Protein content of wild-type mouse heart mitochondria, summed across a blue native gel (1 to 180 of 1085)

Mitochondria were enriched from the heart of one 8-week-old wild-type mouse. They were gently solubilized with the mild detergent digitonin so that respiratory complexes and supercomplexes stay intact, then separated on a blue native gel, and each of 48 gel slices was analysed by mass spectrometry. The values shown are each protein's share of the total signal, summed across all slices. The sample is the wild-type control for mice lacking CLPP, a conserved mitochondrial matrix protease whose loss causes Perrault syndrome.

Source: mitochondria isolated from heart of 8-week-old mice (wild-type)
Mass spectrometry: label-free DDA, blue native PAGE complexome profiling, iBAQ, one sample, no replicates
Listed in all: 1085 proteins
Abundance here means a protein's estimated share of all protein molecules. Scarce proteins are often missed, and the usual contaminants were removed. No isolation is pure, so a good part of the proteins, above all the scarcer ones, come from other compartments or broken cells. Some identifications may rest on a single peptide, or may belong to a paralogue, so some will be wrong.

{"rank": 1, "gene": "Atp5f1b", "protein": "ATP synthase F(1) complex catalytic subunit beta, mitochondrial", "share (%)": 15, "known_location": "mitochondrion"}
{"rank": 2, "gene": "Slc25a4", "protein": "ADP/ATP translocase 1", "share (%)": 11, "known_location": "mitochondrion and membrane"}
{"rank": 3, "gene": "Atp5f1a", "protein": "ATP synthase F(1) complex subunit alpha, mitochondrial", "share (%)": 8.9, "known_location": "mitochondrion and cell membrane"}
{"rank": 4, "gene": "Atp5c1", "protein": "ATP synthase subunit gamma", "share (%)": 3.5, "known_location": ""}
{"rank": 5, "gene": "Mtatp8", "protein": "ATP synthase F(0) complex subunit 8", "share (%)": 2.6, "known_location": "mitochondrion"}
{"rank": 6, "gene": "Atp5pd", "protein": "ATP synthase peripheral stalk subunit d, mitochondrial", "share (%)": 2.5, "known_location": "mitochondrion"}
{"rank": 7, "gene": "Atp5f1d", "protein": "ATP synthase F(1) complex subunit delta, mitochondrial", "share (%)": 2, "known_location": "mitochondrion"}
{"rank": 8, "gene": "Atp5po", "protein": "ATP synthase peripheral stalk subunit OSCP, mitochondrial", "share (%)": 1.9, "known_location": "mitochondrion"}
{"rank": 9, "gene": "Atp5me", "protein": "ATP synthase F(0) complex subunit e, mitochondrial", "share (%)": 1.8, "known_location": "mitochondrion"}
{"rank": 10, "gene": "Uqcrc1", "protein": "Cytochrome b-c1 complex subunit 1, mitochondrial", "share (%)": 1.7, "known_location": "mitochondrion"}
{"rank": 11, "gene": "Uqcrc2", "protein": "Cytochrome b-c1 complex subunit 2, mitochondrial", "share (%)": 1.6, "known_location": "mitochondrion"}
{"rank": 12, "gene": "Ndufa4", "protein": "Cytochrome c oxidase subunit NDUFA4", "share (%)": 1.5, "known_location": ""}
{"rank": 13, "gene": "Ndufa5", "protein": "NADH dehydrogenase [ubiquinone] 1 alpha subcomplex subunit 5", "share (%)": 1.5, "known_location": "mitochondrion"}
{"rank": 14, "gene": "Cyc1", "protein": "Cytochrome c1, heme protein, mitochondrial", "share (%)": 1.3, "known_location": "mitochondrion"}
{"rank": 15, "gene": "Mtco2", "protein": "Cytochrome c oxidase subunit 2", "share (%)": 1.3, "known_location": "mitochondrion"}
{"rank": 16, "gene": "Slc25a3", "protein": "Phosphate carrier protein, mitochondrial", "share (%)": 1.3, "known_location": ""}
{"rank": 17, "gene": "Ndufa10", "protein": "NADH dehydrogenase [ubiquinone] 1 alpha subcomplex subunit 10, mitochondrial", "share (%)": 1.2, "known_location": "mitochondrion"}
{"rank": 18, "gene": "Ckmt2", "protein": "Creatine kinase S-type, mitochondrial", "share (%)": 1.2, "known_location": "mitochondrion"}
{"rank": 19, "gene": "Atp5mk", "protein": "ATP synthase F(0) complex subunit k, mitochondrial", "share (%)": 1.1, "known_location": "mitochondrion"}
{"rank": 20, "gene": "Hadha", "protein": "Trifunctional enzyme subunit alpha, mitochondrial", "share (%)": 1.1, "known_location": "mitochondrion"}
{"rank": 21, "gene": "Atp5mf", "protein": "ATP synthase F(0) complex subunit f, mitochondrial", "share (%)": 1.1, "known_location": "mitochondrion"}
{"rank": 22, "gene": "Cox4i1", "protein": "Cytochrome c oxidase subunit 4 isoform 1, mitochondrial", "share (%)": 1, "known_location": "mitochondrion"}
{"rank": 23, "gene": "Ndufs3", "protein": "NADH dehydrogenase [ubiquinone] iron-sulfur protein 3, mitochondrial", "share (%)": 1, "known_location": "mitochondrion"}
{"rank": 24, "gene": "Cox6b1", "protein": "Cytochrome c oxidase subunit 6B1", "share (%)": 0.94, "known_location": "mitochondrion"}
{"rank": 25, "gene": "Uqcrfs1", "protein": "Cytochrome b-c1 complex subunit Rieske, mitochondrial", "share (%)": 0.9, "known_location": "mitochondrion"}
{"rank": 26, "gene": "Atp5pb", "protein": "ATP synthase peripheral stalk subunit b, mitochondrial", "share (%)": 0.88, "known_location": "mitochondrion"}
{"rank": 27, "gene": "Mdh2", "protein": "Malate dehydrogenase, mitochondrial", "share (%)": 0.82, "known_location": "mitochondrion"}
{"rank": 28, "gene": "Ndufa9", "protein": "NADH dehydrogenase [ubiquinone] 1 alpha subcomplex subunit 9, mitochondrial", "share (%)": 0.8, "known_location": ""}
{"rank": 29, "gene": "Slc25a11", "protein": "Mitochondrial 2-oxoglutarate/malate carrier protein", "share (%)": 0.73, "known_location": "mitochondrion"}
{"rank": 30, "gene": "Uqcr10", "protein": "Cytochrome b-c1 complex subunit 9", "share (%)": 0.69, "known_location": "mitochondrion"}
{"rank": 31, "gene": "Cycs", "protein": "Cytochrome c, somatic", "share (%)": 0.68, "known_location": "mitochondrion"}
{"rank": 32, "gene": "Atp5mg", "protein": "ATP synthase F(0) complex subunit g, mitochondrial", "share (%)": 0.65, "known_location": "mitochondrion"}
{"rank": 33, "gene": "Hadhb", "protein": "Trifunctional enzyme subunit beta, mitochondrial", "share (%)": 0.61, "known_location": "mitochondrion and endoplasmic reticulum"}
{"rank": 34, "gene": "Sdha", "protein": "Succinate dehydrogenase [ubiquinone] flavoprotein subunit, mitochondrial", "share (%)": 0.57, "known_location": "mitochondrion"}
{"rank": 35, "gene": "Etfdh", "protein": "Electron transfer flavoprotein-ubiquinone oxidoreductase", "share (%)": 0.53, "known_location": ""}
{"rank": 36, "gene": "Cox5a", "protein": "Cytochrome c oxidase subunit 5A, mitochondrial", "share (%)": 0.52, "known_location": "mitochondrion"}
{"rank": 37, "gene": "Ndufv1", "protein": "NADH dehydrogenase [ubiquinone] flavoprotein 1, mitochondrial", "share (%)": 0.52, "known_location": ""}
{"rank": 38, "gene": "Aco2", "protein": "Aconitate hydratase, mitochondrial", "share (%)": 0.51, "known_location": "mitochondrion"}
{"rank": 39, "gene": "Vdac1", "protein": "Non-selective voltage-gated ion channel VDAC1", "share (%)": 0.51, "known_location": "mitochondrion and cell membrane"}
{"rank": 40, "gene": "Ndufa11", "protein": "Complex I-B14.7", "share (%)": 0.5, "known_location": ""}
{"rank": 41, "gene": "Atp5pf", "protein": "ATP synthase peripheral stalk subunit F6, mitochondrial", "share (%)": 0.49, "known_location": "mitochondrion"}
{"rank": 42, "gene": "Uqcrq", "protein": "Cytochrome b-c1 complex subunit 8", "share (%)": 0.48, "known_location": "mitochondrion"}
{"rank": 43, "gene": "Phb1", "protein": "Prohibitin 1", "share (%)": 0.44, "known_location": "mitochondrion and nucleus"}
{"rank": 44, "gene": "Atp5f1e", "protein": "ATP synthase F(1) complex subunit epsilon, mitochondrial", "share (%)": 0.44, "known_location": "mitochondrion"}
{"rank": 45, "gene": "Ndufs1", "protein": "NADH-ubiquinone oxidoreductase 75 kDa subunit, mitochondrial", "share (%)": 0.44, "known_location": "mitochondrion"}
{"rank": 46, "gene": "Hadh", "protein": "Hydroxyacyl-coenzyme A dehydrogenase, mitochondrial", "share (%)": 0.42, "known_location": "mitochondrion and nucleus"}
{"rank": 47, "gene": "Etfa", "protein": "Electron transfer flavoprotein subunit alpha, mitochondrial", "share (%)": 0.41, "known_location": "mitochondrion"}
{"rank": 48, "gene": "Acaa2", "protein": "3-ketoacyl-CoA thiolase, mitochondrial", "share (%)": 0.38, "known_location": "mitochondrion"}
{"rank": 49, "gene": "Sdhb", "protein": "Succinate dehydrogenase [ubiquinone] iron-sulfur subunit, mitochondrial", "share (%)": 0.35, "known_location": "mitochondrion"}
{"rank": 50, "gene": "Ndufb4", "protein": "NADH dehydrogenase [ubiquinone] 1 beta subcomplex subunit 4", "share (%)": 0.35, "known_location": "mitochondrion"}
{"rank": 51, "gene": "Ndufv2", "protein": "NADH dehydrogenase [ubiquinone] flavoprotein 2, mitochondrial", "share (%)": 0.34, "known_location": "mitochondrion"}
{"rank": 52, "gene": "Cox6c", "protein": "Cytochrome c oxidase subunit 6C", "share (%)": 0.33, "known_location": "mitochondrion"}
{"rank": 53, "gene": "Ndufb10", "protein": "NADH dehydrogenase [ubiquinone] 1 beta subcomplex subunit 10", "share (%)": 0.32, "known_location": "mitochondrion"}
{"rank": 54, "gene": "Cs", "protein": "Citrate synthase, mitochondrial", "share (%)": 0.31, "known_location": "mitochondrion"}
{"rank": 55, "gene": "Acsl1", "protein": "Long-chain-fatty-acid--CoA ligase 1", "share (%)": 0.31, "known_location": ""}
{"rank": 56, "gene": "Ndufs5", "protein": "Complex I-15 kDa", "share (%)": 0.31, "known_location": ""}
{"rank": 57, "gene": "Ndufs2", "protein": "NADH dehydrogenase [ubiquinone] iron-sulfur protein 2, mitochondrial", "share (%)": 0.28, "known_location": "mitochondrion"}
{"rank": 58, "gene": "Mtatp6", "protein": "ATP synthase F(0) complex subunit a", "share (%)": 0.28, "known_location": "mitochondrion"}
{"rank": 59, "gene": "Cox7a1", "protein": "Cytochrome c oxidase subunit 7A1, mitochondrial", "share (%)": 0.28, "known_location": ""}
{"rank": 60, "gene": "Ndufs8", "protein": "NADH dehydrogenase [ubiquinone] iron-sulfur protein 8, mitochondrial", "share (%)": 0.28, "known_location": "mitochondrion"}
{"rank": 61, "gene": "Acadvl", "protein": "Very long-chain specific acyl-CoA dehydrogenase, mitochondrial", "share (%)": 0.28, "known_location": "mitochondrion"}
{"rank": 62, "gene": "Atp5mpl", "protein": "ATP synthase subunit ATP5MPL, mitochondrial", "share (%)": 0.27, "known_location": ""}
{"rank": 63, "gene": "Idh2", "protein": "Isocitrate dehydrogenase [NADP], mitochondrial", "share (%)": 0.27, "known_location": "mitochondrion"}
{"rank": 64, "gene": "Slc25a12", "protein": "Electrogenic aspartate/glutamate antiporter SLC25A12, mitochondrial", "share (%)": 0.27, "known_location": "mitochondrion"}
{"rank": 65, "gene": "Cox5b-ps", "protein": "Cytochrome c oxidase polypeptide Vb", "share (%)": 0.27, "known_location": ""}
{"rank": 66, "gene": "Ndufa13", "protein": "NADH dehydrogenase [ubiquinone] 1 alpha subcomplex subunit 13", "share (%)": 0.27, "known_location": "mitochondrion and nucleus"}
{"rank": 67, "gene": "Ndufb1", "protein": "NADH dehydrogenase [ubiquinone] 1 beta subcomplex subunit 1", "share (%)": 0.26, "known_location": "mitochondrion"}
{"rank": 68, "gene": "Hba-a1", "protein": "Alpha globin 1", "share (%)": 0.25, "known_location": ""}
{"rank": 69, "gene": "Uqcrb", "protein": "Cytochrome b-c1 complex subunit 7", "share (%)": 0.25, "known_location": ""}
{"rank": 70, "gene": "Ndufs4", "protein": "NADH dehydrogenase [ubiquinone] iron-sulfur protein 4, mitochondrial", "share (%)": 0.24, "known_location": "mitochondrion"}
{"rank": 71, "gene": "Mtnd4", "protein": "NADH-ubiquinone oxidoreductase chain 4", "share (%)": 0.23, "known_location": "mitochondrion"}
{"rank": 72, "gene": "Etfb", "protein": "Electron transfer flavoprotein subunit beta", "share (%)": 0.22, "known_location": "mitochondrion"}
{"rank": 73, "gene": "Acadm", "protein": "Medium-chain specific acyl-CoA dehydrogenase, mitochondrial", "share (%)": 0.22, "known_location": "mitochondrion"}
{"rank": 74, "gene": "Uqcrh", "protein": "Cytochrome b-c1 complex subunit 6, mitochondrial", "share (%)": 0.21, "known_location": "mitochondrion"}
{"rank": 75, "gene": "Ndufb7", "protein": "NADH dehydrogenase [ubiquinone] 1 beta subcomplex subunit 7", "share (%)": 0.21, "known_location": "mitochondrion"}
{"rank": 76, "gene": "Mtnd1", "protein": "NADH-ubiquinone oxidoreductase chain 1", "share (%)": 0.21, "known_location": "mitochondrion"}
{"rank": 77, "gene": "Vdac2", "protein": "Non-selective voltage-gated ion channel VDAC2", "share (%)": 0.2, "known_location": "mitochondrion and membrane"}
{"rank": 78, "gene": "Ndufa12", "protein": "NADH dehydrogenase [ubiquinone] 1 alpha subcomplex subunit 12", "share (%)": 0.2, "known_location": "mitochondrion"}
{"rank": 79, "gene": "Ndufa8", "protein": "NADH dehydrogenase [ubiquinone] 1 alpha subcomplex subunit 8", "share (%)": 0.19, "known_location": "mitochondrion"}
{"rank": 80, "gene": "Hbb-bs", "protein": "Beta-globin", "share (%)": 0.19, "known_location": ""}
{"rank": 81, "gene": "Mpc2", "protein": "Mitochondrial pyruvate carrier 2", "share (%)": 0.18, "known_location": "mitochondrion"}
{"rank": 82, "gene": "Mgst3", "protein": "Glutathione S-transferase 3, mitochondrial", "share (%)": 0.18, "known_location": "mitochondrion"}
{"rank": 83, "gene": "Uqcr11", "protein": "Cytochrome b-c1 complex subunit 10", "share (%)": 0.18, "known_location": "mitochondrion"}
{"rank": 84, "gene": "Apoo", "protein": "MICOS complex subunit Mic26", "share (%)": 0.17, "known_location": "mitochondrion and endoplasmic reticulum"}
{"rank": 85, "gene": "Ndufb3", "protein": "NADH dehydrogenase [ubiquinone] 1 beta subcomplex subunit 3", "share (%)": 0.17, "known_location": "mitochondrion"}
{"rank": 86, "gene": "Immt", "protein": "MICOS complex subunit MIC60", "share (%)": 0.17, "known_location": ""}
{"rank": 87, "gene": "Ndufa2", "protein": "NADH dehydrogenase [ubiquinone] 1 alpha subcomplex subunit 2", "share (%)": 0.17, "known_location": "mitochondrion"}
{"rank": 88, "gene": "Cox7c", "protein": "Cytochrome c oxidase subunit 7C, mitochondrial", "share (%)": 0.16, "known_location": "mitochondrion"}
{"rank": 89, "gene": "Cpt1b", "protein": "Carnitine O-palmitoyltransferase 1, muscle isoform", "share (%)": 0.16, "known_location": "mitochondrion"}
{"rank": 90, "gene": "Phb2", "protein": "Prohibitin-2", "share (%)": 0.16, "known_location": "mitochondrion and cytoplasm"}
{"rank": 91, "gene": "Ndufa6", "protein": "NADH dehydrogenase [ubiquinone] 1 alpha subcomplex subunit 6", "share (%)": 0.16, "known_location": "mitochondrion"}
{"rank": 92, "gene": "Ndufb9", "protein": "NADH dehydrogenase [ubiquinone] 1 beta subcomplex subunit 9", "share (%)": 0.15, "known_location": "mitochondrion"}
{"rank": 93, "gene": "Mtnd5", "protein": "NADH-ubiquinone oxidoreductase chain 5", "share (%)": 0.15, "known_location": "mitochondrion"}
{"rank": 94, "gene": "Sdhc", "protein": "Succinate dehydrogenase cytochrome b560 subunit, mitochondrial", "share (%)": 0.15, "known_location": "mitochondrion"}
{"rank": 95, "gene": "Slc25a5", "protein": "ADP/ATP translocase 2", "share (%)": 0.14, "known_location": "mitochondrion and membrane"}
{"rank": 96, "gene": "Sod2", "protein": "Superoxide dismutase [Mn], mitochondrial", "share (%)": 0.14, "known_location": "mitochondrion"}
{"rank": 97, "gene": "Eci1", "protein": "Enoyl-CoA delta isomerase 1, mitochondrial", "share (%)": 0.14, "known_location": "mitochondrion"}
{"rank": 98, "gene": "Fh", "protein": "Fumarate hydratase, mitochondrial", "share (%)": 0.13, "known_location": "mitochondrion and cytoplasm"}
{"rank": 99, "gene": "Cisd1", "protein": "CDGSH iron-sulfur domain-containing protein 1", "share (%)": 0.13, "known_location": "mitochondrion"}
{"rank": 100, "gene": "Micos13", "protein": "MICOS complex subunit MIC13", "share (%)": 0.13, "known_location": "mitochondrion"}
{"rank": 101, "gene": "Ndufs7", "protein": "NADH dehydrogenase [ubiquinone] iron-sulfur protein 7, mitochondrial", "share (%)": 0.13, "known_location": "mitochondrion"}
{"rank": 102, "gene": "Slc25a20", "protein": "Mitochondrial carnitine/acylcarnitine carrier protein", "share (%)": 0.13, "known_location": "mitochondrion"}
{"rank": 103, "gene": "Acat1", "protein": "Acetyl-CoA acetyltransferase, mitochondrial", "share (%)": 0.12, "known_location": "mitochondrion"}
{"rank": 104, "gene": "Dld", "protein": "Dihydrolipoyl dehydrogenase, mitochondrial", "share (%)": 0.12, "known_location": "mitochondrion and nucleus"}
{"rank": 105, "gene": "Ndufb8", "protein": "NADH dehydrogenase [ubiquinone] 1 beta subcomplex subunit 8, mitochondrial", "share (%)": 0.12, "known_location": "mitochondrion"}
{"rank": 106, "gene": "Acadl", "protein": "Long-chain specific acyl-CoA dehydrogenase, mitochondrial", "share (%)": 0.12, "known_location": ""}
{"rank": 107, "gene": "Slc25a13", "protein": "Electrogenic aspartate/glutamate antiporter SLC25A13, mitochondrial", "share (%)": 0.11, "known_location": "mitochondrion"}
{"rank": 108, "gene": "Idh3a", "protein": "Isocitrate dehydrogenase", "share (%)": 0.11, "known_location": ""}
{"rank": 109, "gene": "Chchd3", "protein": "MICOS complex subunit Mic19", "share (%)": 0.11, "known_location": "mitochondrion and cytoplasm"}
{"rank": 110, "gene": "Vdac3", "protein": "Non-selective voltage-gated ion channel VDAC3", "share (%)": 0.1, "known_location": "mitochondrion and membrane"}
{"rank": 111, "gene": "Ndufa1", "protein": "NADH dehydrogenase [ubiquinone] 1 alpha subcomplex subunit 1", "share (%)": 0.1, "known_location": "mitochondrion"}
{"rank": 112, "gene": "Ndufb5", "protein": "NADH dehydrogenase [ubiquinone] 1 beta subcomplex subunit 5, mitochondrial", "share (%)": 0.1, "known_location": "mitochondrion"}
{"rank": 113, "gene": "Got2", "protein": "Aspartate aminotransferase, mitochondrial", "share (%)": 0.093, "known_location": "mitochondrion and cell membrane"}
{"rank": 114, "gene": "Acads", "protein": "Short-chain specific acyl-CoA dehydrogenase, mitochondrial", "share (%)": 0.093, "known_location": "mitochondrion"}
{"rank": 115, "gene": "Cpt2", "protein": "Carnitine O-palmitoyltransferase 2, mitochondrial", "share (%)": 0.089, "known_location": "mitochondrion"}
{"rank": 116, "gene": "Mpc1", "protein": "Mitochondrial pyruvate carrier 1", "share (%)": 0.087, "known_location": "mitochondrion"}
{"rank": 117, "gene": "Ndufs6", "protein": "NADH dehydrogenase [ubiquinone] iron-sulfur protein 6, mitochondrial", "share (%)": 0.085, "known_location": "mitochondrion"}
{"rank": 118, "gene": "Oxct1", "protein": "Succinyl-CoA:3-ketoacid coenzyme A transferase 1, mitochondrial", "share (%)": 0.083, "known_location": "mitochondrion"}
{"rank": 119, "gene": "Ndufa3", "protein": "NADH dehydrogenase [ubiquinone] 1 alpha subcomplex subunit 3", "share (%)": 0.08, "known_location": "mitochondrion"}
{"rank": 120, "gene": "Ndufb2", "protein": "NADH dehydrogenase [ubiquinone] 1 beta subcomplex subunit 2, mitochondrial", "share (%)": 0.079, "known_location": "mitochondrion"}
{"rank": 121, "gene": "mt-Nd3", "protein": "NADH-ubiquinone oxidoreductase chain 3", "share (%)": 0.079, "known_location": "mitochondrion"}
{"rank": 122, "gene": "Mtx2", "protein": "Metaxin-2", "share (%)": 0.078, "known_location": "mitochondrion"}
{"rank": 123, "gene": "Ogdh", "protein": "2-oxoglutarate dehydrogenase complex component E1", "share (%)": 0.077, "known_location": "mitochondrion and nucleus"}
{"rank": 124, "gene": "Mtch2", "protein": "Mitochondrial carrier homolog 2", "share (%)": 0.077, "known_location": "mitochondrion"}
{"rank": 125, "gene": "Nipsnap2", "protein": "Glioblastoma amplified sequence", "share (%)": 0.071, "known_location": ""}
{"rank": 126, "gene": "Echs1", "protein": "Enoyl-CoA hydratase, mitochondrial", "share (%)": 0.07, "known_location": "mitochondrion"}
{"rank": 127, "gene": "Ndufa7", "protein": "NADH dehydrogenase [ubiquinone] 1 alpha subcomplex subunit 7", "share (%)": 0.065, "known_location": "mitochondrion"}
{"rank": 128, "gene": "Mt-Cyb", "protein": "Cytochrome b", "share (%)": 0.064, "known_location": "mitochondrion"}
{"rank": 129, "gene": "Aifm1", "protein": "Apoptosis-inducing factor 1, mitochondrial", "share (%)": 0.061, "known_location": ""}
{"rank": 130, "gene": "Cox7a2", "protein": "Cytochrome c oxidase subunit 7A2, mitochondrial", "share (%)": 0.061, "known_location": "mitochondrion"}
{"rank": 131, "gene": "Tufm", "protein": "Elongation factor Tu, mitochondrial", "share (%)": 0.061, "known_location": "mitochondrion"}
{"rank": 132, "gene": "Mtco1", "protein": "Cytochrome c oxidase subunit 1", "share (%)": 0.06, "known_location": "mitochondrion"}
{"rank": 133, "gene": "Ndufc2", "protein": "NADH dehydrogenase [ubiquinone] 1 subunit C2", "share (%)": 0.059, "known_location": "mitochondrion"}
{"rank": 134, "gene": "Sucla2", "protein": "Succinate--CoA ligase [ADP-forming] subunit beta, mitochondrial", "share (%)": 0.058, "known_location": "mitochondrion"}
{"rank": 135, "gene": "Mb", "protein": "Myoglobin", "share (%)": 0.058, "known_location": "cytoplasm and sarcoplasm"}
{"rank": 136, "gene": "Cd36", "protein": "Platelet glycoprotein 4", "share (%)": 0.058, "known_location": "cell membrane and apical cell membrane"}
{"rank": 137, "gene": "Decr1", "protein": "2,4-dienoyl-CoA reductase [(3E)-enoyl-CoA-producing], mitochondrial", "share (%)": 0.057, "known_location": "mitochondrion"}
{"rank": 138, "gene": "Hspd1", "protein": "60 kDa heat shock protein, mitochondrial", "share (%)": 0.057, "known_location": "mitochondrion"}
{"rank": 139, "gene": "Samm50", "protein": "Sorting and assembly machinery component 50 homolog", "share (%)": 0.051, "known_location": "mitochondrion and cytoplasm"}
{"rank": 140, "gene": "Casq2", "protein": "Calsequestrin-2", "share (%)": 0.051, "known_location": "sarcoplasmic reticulum lumen"}
{"rank": 141, "gene": "Gapdh", "protein": "Glyceraldehyde-3-phosphate dehydrogenase", "share (%)": 0.051, "known_location": ""}
{"rank": 142, "gene": "Aldh2", "protein": "Aldehyde dehydrogenase, mitochondrial", "share (%)": 0.046, "known_location": "mitochondrion"}
{"rank": 143, "gene": "Cox6a2", "protein": "Cytochrome c oxidase subunit 6A2, mitochondrial", "share (%)": 0.045, "known_location": "mitochondrion"}
{"rank": 144, "gene": "Srl", "protein": "Sarcalumenin", "share (%)": 0.043, "known_location": "sarcoplasmic reticulum lumen and sarcoplasmic reticulum membrane"}
{"rank": 145, "gene": "Prdx3", "protein": "Thioredoxin-dependent peroxide reductase, mitochondrial", "share (%)": 0.043, "known_location": "mitochondrion and cytoplasm"}
{"rank": 146, "gene": "Alb", "protein": "Albumin", "share (%)": 0.041, "known_location": "secreted"}
{"rank": 147, "gene": "Dlst", "protein": "Dihydrolipoyllysine-residue succinyltransferase component of 2-oxoglutarate dehydrogenase complex, mitochondrial", "share (%)": 0.041, "known_location": "mitochondrion and nucleus"}
{"rank": 148, "gene": "Hspa9", "protein": "Stress-70 protein, mitochondrial", "share (%)": 0.04, "known_location": "mitochondrion and nucleus"}
{"rank": 149, "gene": "Pdhb", "protein": "Pyruvate dehydrogenase E1 component subunit beta, mitochondrial", "share (%)": 0.038, "known_location": "mitochondrion"}
{"rank": 150, "gene": "Pdha1", "protein": "Pyruvate dehydrogenase E1 component subunit alpha, somatic form, mitochondrial", "share (%)": 0.037, "known_location": "mitochondrion"}
{"rank": 151, "gene": "Higd1a", "protein": "HIG1 domain family member 1A, mitochondrial", "share (%)": 0.036, "known_location": ""}
{"rank": 152, "gene": "Fis1", "protein": "Mitochondrial fission 1 protein", "share (%)": 0.033, "known_location": "mitochondrion and peroxisome"}
{"rank": 153, "gene": "Mtfp1", "protein": "Mitochondrial fission process protein 1", "share (%)": 0.032, "known_location": "mitochondrion"}
{"rank": 154, "gene": "Hspe1", "protein": "10 kDa heat shock protein, mitochondrial", "share (%)": 0.032, "known_location": "mitochondrion"}
{"rank": 155, "gene": "Hsd17b10", "protein": "17beta-hydroxysteroid dehydrogenase type 10/short chain L-3-hydroxyacyl-CoA dehydrogenase", "share (%)": 0.031, "known_location": ""}
{"rank": 156, "gene": "Opa1", "protein": "Dynamin-like GTPase OPA1, mitochondrial", "share (%)": 0.031, "known_location": "mitochondrion"}
{"rank": 157, "gene": "Ndufb6", "protein": "NADH dehydrogenase [ubiquinone] 1 beta subcomplex subunit 6", "share (%)": 0.03, "known_location": "mitochondrion"}
{"rank": 158, "gene": "Acot2", "protein": "Acyl-coenzyme A thioesterase 2, mitochondrial", "share (%)": 0.028, "known_location": "mitochondrion"}
{"rank": 159, "gene": "H2aj", "protein": "Histone H2A", "share (%)": 0.028, "known_location": ""}
{"rank": 160, "gene": "Fabp3", "protein": "Fatty acid-binding protein, heart", "share (%)": 0.028, "known_location": "cytoplasm"}
{"rank": 161, "gene": "Ivd", "protein": "Isovaleryl-CoA dehydrogenase, mitochondrial", "share (%)": 0.026, "known_location": "mitochondrion"}
{"rank": 162, "gene": "Ucp1", "protein": "Mitochondrial brown fat uncoupling protein 1", "share (%)": 0.026, "known_location": "mitochondrion"}
{"rank": 163, "gene": "Ech1", "protein": "Delta(3,5)-Delta(2,4)-dienoyl-CoA isomerase, mitochondrial", "share (%)": 0.026, "known_location": "mitochondrion and peroxisome"}
{"rank": 164, "gene": "Idh3b", "protein": "Isocitrate dehydrogenase", "share (%)": 0.025, "known_location": ""}
{"rank": 165, "gene": "Apool", "protein": "MICOS complex subunit Mic27", "share (%)": 0.024, "known_location": "mitochondrion"}
{"rank": 166, "gene": "Acot13", "protein": "Acyl-coenzyme A thioesterase 13", "share (%)": 0.024, "known_location": "cytoplasm and cytosol"}
{"rank": 167, "gene": "Sdhd", "protein": "Succinate dehydrogenase [ubiquinone] cytochrome b small subunit, mitochondrial", "share (%)": 0.024, "known_location": "mitochondrion"}
{"rank": 168, "gene": "Tmem14c", "protein": "Transmembrane protein 14C", "share (%)": 0.022, "known_location": "mitochondrion"}
{"rank": 169, "gene": "Hk1", "protein": "Hexokinase", "share (%)": 0.022, "known_location": ""}
{"rank": 170, "gene": "Bcl2l13", "protein": "Bcl-2-like protein 13", "share (%)": 0.022, "known_location": "mitochondrion"}
{"rank": 171, "gene": "Slc25a31", "protein": "ADP/ATP translocase 4", "share (%)": 0.022, "known_location": "mitochondrion and membrane"}
{"rank": 172, "gene": "Slc25a42", "protein": "Mitochondrial coenzyme A transporter SLC25A42", "share (%)": 0.021, "known_location": "mitochondrion"}
{"rank": 173, "gene": "Ndufb11", "protein": "NADH dehydrogenase [ubiquinone] 1 beta subcomplex subunit 11, mitochondrial", "share (%)": 0.021, "known_location": "mitochondrion"}
{"rank": 174, "gene": "mt-Nd2", "protein": "NADH-ubiquinone oxidoreductase chain 2", "share (%)": 0.02, "known_location": "mitochondrion"}
{"rank": 175, "gene": "Gpd2", "protein": "Glycerol-3-phosphate dehydrogenase", "share (%)": 0.02, "known_location": ""}
{"rank": 176, "gene": "Oat", "protein": "Ornithine aminotransferase, mitochondrial", "share (%)": 0.02, "known_location": "mitochondrion"}
{"rank": 177, "gene": "Maob", "protein": "Amine oxidase [flavin-containing] B", "share (%)": 0.02, "known_location": "mitochondrion"}
{"rank": 178, "gene": "Ndufab1", "protein": "Acyl carrier protein", "share (%)": 0.019, "known_location": ""}
{"rank": 179, "gene": "Crat", "protein": "Carnitine O-acetyltransferase", "share (%)": 0.019, "known_location": ""}
{"rank": 180, "gene": "Tomm22", "protein": "Mitochondrial import receptor subunit TOM22 homolog", "share (%)": 0.018, "known_location": "mitochondrion"}

The top of the list is dominated by subunits of ATP synthase, the ADP/ATP translocase and the cytochrome b-c1 complex, with complex I and cytochrome c oxidase subunits close behind, as expected for the oxidative phosphorylation machinery of heart muscle. Mitochondrial creatine kinase (Ckmt2) and the beta-oxidation enzymes Hadha, Hadhb and Acaa2 also rank high, reflecting the heart's reliance on fatty acid oxidation and phosphocreatine shuttling. The values are molar shares of the total signal from a single animal, not absolute amounts. Only proteins that the mild detergent released and that entered the native gel are captured, so abundances need not match a denatured whole-mitochondrion digest.